## Ornithine decarboxylase (Odc1), Mus musculus

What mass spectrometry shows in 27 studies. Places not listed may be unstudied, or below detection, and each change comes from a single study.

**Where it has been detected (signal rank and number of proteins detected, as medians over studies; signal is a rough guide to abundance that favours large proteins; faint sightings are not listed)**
- RAW264.7 cells (Mus musculus with Streptococcus suis)	#730 of 2800 (1 study)
- NSC-34 cells	#2300 of 6300 (1 study)
- embryonic stem cells	#2900 of 5600 (7 studies, 1500 to 4300)
- B16-F10 cells	#3700 of 7400 (1 study)
- kidney	#3800 of 6700 (2 studies, 1600 to 6000)
- CD8+ T cells	#3900 of 6800 (1 study)
- mini-oocytes	#4200 of 6000 (1 study)
- ML-1 cells	#4700 of 7000 (1 study)

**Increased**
- anti-IgM + anti-CD40 (40 h) vs naive, in B cells purified from lymph nodes of adult C57BL/6 mice: quantified only in IgM + CD40 (n=3)
- Acly shRNA knockdown vs control, in mouse C3H10T1/2 cells: 5.5x (n=3)
- FOXK1 overexpression vs empty vector, both activated with CD3/CD28 for 24 h, in primary CD4+ T cells from mice transduced with a Foxk1 vector vs primary CD4+ T cells from mice transduced with an empty vector: 1.6x (n=4)
- CD3/CD28 activation for 24 h vs non-stimulated, empty vector, in primary CD4+ T cells from mice transduced with an empty vector: quantified only in Control 24 h (n=4)
- CD3/CD28 activation for 48 h vs non-stimulated, empty vector, in primary CD4+ T cells from mice transduced with an empty vector: quantified only in Control 48 h (n=4)
- 6 h of epiblast-like cell induction vs untreated, in mouse embryonic stem cells (E14TG2a) differentiated towards epiblast-like cells: 74x (n=4)
- 24 h of epiblast-like cell induction vs untreated, in mouse embryonic stem cells (E14TG2a) differentiated towards epiblast-like cells: 60x (n=4)
- serum/LIF steady state vs 2iL ground state, in mouse E14Tg2a embryonic stem cells: quantified only in SL steady state (n=3)
- epiblast-like stem cells (72 h) vs 2iL ground state, in mouse E14Tg2a embryonic stem cells: quantified only in EpiLSC (n=3)
- 2iL to serum/LIF for 1 day vs 2iL, in mouse E14Tg2a embryonic stem cells: quantified only in SL day 1 (n=3)
- 2iL to serum/LIF for 3 days vs 2iL, in mouse E14Tg2a embryonic stem cells: quantified only in SL day 3 (n=3); this study has 2 more such comparisons
- 48 h vs 0 h, in mouse embryonic stem cell-derived gastruloids: 3.9x (n=3)
- 72 h vs 0 h, in mouse embryonic stem cell-derived gastruloids: 2.4x (n=3)
- 96 h vs 0 h, in mouse embryonic stem cell-derived gastruloids: 3x (n=3)
- 120 h vs 0 h, in mouse embryonic stem cell-derived gastruloids: 3.3x (n=3)
- LPS (6 h) vs untreated, in immortalised bone marrow-derived macrophages (iBMDM) from mice, control sgRNA: 1.6x (n=4)
- CpG vs mock, in MutuDC dendritic cell line from mouse: 7.2x (n=3)
- Mettl9 knockout vs wild type, in neural stem cells differentiated in culture from mouse E14 embryonic stem cells: 2.1x (n=3)
- LPS vs untreated, in ROSA control knockout cells, in RAW264.7-Dox-Cas9 mouse macrophage cells with Cas9 induced by doxycycline: 8.3x (n=3)

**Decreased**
- Usp30 knockout vs wild type, both restimulated with anti-CD3 for 4.5 h, in in vitro activated cytotoxic T lymphocytes from mouse, maintained in IL-2: 6.1x (n=4)
- cycloheximide vs none, during 4.5 h anti-CD3 restimulation, wild type, in in vitro activated cytotoxic T lymphocytes from mouse, maintained in IL-2: 22x (n=4)
- cycloheximide vs none, during 4.5 h anti-CD3 restimulation, Usp30 knockout, in in vitro activated cytotoxic T lymphocytes from mouse, maintained in IL-2: 5x (n=4)
- CHIR99021 only (PD0325901 withdrawn) for 3 days vs 2iL, in mouse E14Tg2a embryonic stem cells: quantified only in 2iL control (n=3)
- PD0325901 only (CHIR99021 withdrawn) for 3 days vs 2iL, in mouse E14Tg2a embryonic stem cells: 2.6x (n=3)
- XO vs XX wild type, in female 1.8 XX mouse embryonic stem cells: 1.8x (n=6)
- 2i + LIF medium vs serum + LIF medium, in 46C mouse embryonic stem cells: 2.6x (n=2)
- hypoxia (2% O2, 48 h) vs normoxia (20% O2), in mouse E14 embryonic stem cells cultured without feeders: 3.4x (n=2)
- mTOR inhibitor (3 h) vs untreated, in mouse E14 embryonic stem cells: 9.8x (n=3)
- mTOR inhibitor (6 h) vs untreated, in mouse E14 embryonic stem cells: 18x (n=3)
- mTOR inhibitor (12 h) vs untreated, in mouse E14 embryonic stem cells: 5.9x (n=3)
- unilateral ureteral obstruction vs sham operation, in kidney of adult mice: quantified only in Sham (n=5)